Title: Caenorhabditis elegans gei-15 GEX Interacting protein

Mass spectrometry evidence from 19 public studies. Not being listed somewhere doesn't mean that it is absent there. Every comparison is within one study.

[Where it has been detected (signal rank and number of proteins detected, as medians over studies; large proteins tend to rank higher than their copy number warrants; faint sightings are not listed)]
* whole organism [rank 730 of 3700 (6 studies, 270 to 1800)]
* whole body [rank 1300 of 5100 (4 studies, 1000 to 2200)]
* whole animal [rank 1600 of 5000 (3 studies, 1400 to 1600)]
* adult worm [rank 1300 of 2100 (1 study)]
* young adult [rank 2300 of 5200 (2 studies, 1400 to 3200)]

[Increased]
* day 5 vs day 1 of adulthood, wild type, in whole adult C. elegans worms: 2.2× (n=4)

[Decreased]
* L3 larvae (exiting dauer) vs dauer larvae, in whole daf-2(e1370) mutant Caenorhabditis elegans larvae: quantified only in dauer (n=3)
* day 6 vs day 0, wild type, in insoluble protein aggregates from Caenorhabditis elegans: 1.6× (n=3)

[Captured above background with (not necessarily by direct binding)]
* MSTR-1::TurboID pull-down vs wild-type N2 (no TurboID), in streptavidin pull-downs from L4-stage Caenorhabditis elegans worms grown on OP50 with biotin at 25 C: quantified only in MSTR-1 TurboID (n=3)
* DAF-16::TurboID pull-down vs control line pull-down, wild-type background, in streptavidin pull-downs of biotinylated proteins from whole Caenorhabditis elegans animals: 85× (n=3)
* DAF-16::TurboID pull-down in daf-2(e1370) vs control line pull-down, in streptavidin pull-downs of biotinylated proteins from whole Caenorhabditis elegans animals: 51× (n=3)